Title: Human plasma lipids 2 hours after a borage oil meal compared with the fasting state

Healthy adults ate a test meal made with borage oil, a rich source of gamma-linolenic acid (GLA, 18:3 n-6). Their plasma was sampled fasting and 2 hours later and analysed by reversed-phase LC-MS lipidomics in positive ion mode. After a fatty meal, intestinal chylomicrons carry the dietary triglycerides into the blood.

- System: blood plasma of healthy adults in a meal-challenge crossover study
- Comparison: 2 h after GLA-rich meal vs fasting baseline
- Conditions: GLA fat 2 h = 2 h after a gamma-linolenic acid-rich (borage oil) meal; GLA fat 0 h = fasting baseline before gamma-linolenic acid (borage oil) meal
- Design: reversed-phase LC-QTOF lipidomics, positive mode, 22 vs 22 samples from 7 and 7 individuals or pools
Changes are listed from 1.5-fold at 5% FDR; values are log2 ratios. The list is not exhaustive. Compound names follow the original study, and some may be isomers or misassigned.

Of 263 compounds compared, 59 were higher and none lower in “GLA fat 2 h” than in “GLA fat 0 h”.

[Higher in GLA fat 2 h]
- TG 48:5; +6.1, 22/22 agree
- TG 54:8; +5.9, 22/22 agree
- TG 54:9; +5.8, 22/22 agree
- TG 42:2; +5.6, 22/22 agree
- TG 42:3; +5.3, 22/22 agree
- TG 48:6; +5.2, 22/22 agree
- TG 60:4; +4.8, 22/22 agree
- TG 48:4; +4.6, 22/22 agree
- TG 60:5; +4.4, 22/22 agree
- TG 58:4; +4.2, 22/22 agree
- TG 44:2; +4.2, 22/22 agree
- TG 46:3; +4.1, 22/22 agree
- TG 60:3; +4.0, 22/22 agree
- TG 58:3; +3.9, 22/22 agree
- TG 42:1; +3.8, 22/22 agree
- TG 64:3; +3.7, 22/22 agree
- TG 46:2; +3.7, 22/22 agree
- TG 62:4; +3.6, 22/22 agree
- TG 50:6; +3.5, 22/22 agree
- TG 60:6; +3.5, 22/22 agree
- TG 58:2; +3.5, 22/22 agree
- TG 62:3; +3.4, 22/22 agree
- TG 46:4; +3.4, 22/22 agree
- TG 46:5; +3.3, 22/22 agree
- TG 54:7; +3.2, 22/22 agree
- TG 64:4; +3.2, 22/22 agree
- TG 52:6; +3.1, 22/22 agree
- TG 58:5; +2.9, 22/22 agree
- TG 48:3; +2.9, 22/22 agree
- TG 50:5; +2.7, 22/22 agree
- TG 56:2; +2.6, 22/22 agree
- TG 60:2; +2.6, 22/22 agree
- TG 44:1; +2.6, 22/22 agree
- DG 36:6; +2.5, 22/22 agree
- TG 46:1; +2.5, 22/22 agree
- TG 62:2; +2.4, 22/22 agree
- TG 56:3; +2.4, 22/22 agree
- TG 56:4; +2.3, 22/22 agree
- TG 40:1; +2.2, 22/22 agree
- TG 56:1; +2.2, 22/22 agree
- TG 44:0; +2.2, 22/22 agree
- TG 40:0; +2.0, 22/22 agree
- DG 36:5; +2.0, 22/22 agree
- TG 56:10; +2.0, 22/22 agree
- TG 56:9; +1.9, 22/22 agree
- TG 54:6; +1.8, 21/22 agree
- TG 58:1; +1.8, 22/22 agree
- TG 52:5; +1.7, 21/22 agree
- TG 59:3; +1.7, 22/22 agree
- TG 58:6; +1.6, 22/22 agree
- TG 42:0; +1.6, 22/22 agree
- TG 59:2; +1.5, 22/22 agree
- TG 54:5; +1.3, 21/22 agree
- TG 57:2; +1.2, 20/22 agree
- TG 60:1; +1.1, 22/22 agree
- LPC 18:3; +1.0, 21/22 agree
- TG 57:1; +1.0, 20/22 agree
- LPE 18:2; +0.8, 22/22 agree
- PE 36:1; +0.7, 21/22 agree

Mostly triglycerides, plus a diglyceride, rise, as expected for the arrival of chylomicrons. Many of these species, especially shorter ones such as TG 42:2 and TG 44:2, also rise after a control fat meal, so they reflect eating a fatty meal in general. The GLA-rich species TG 54:8 and TG 54:9 are specific to borage oil. The replicates are repeat test days from 7 individuals.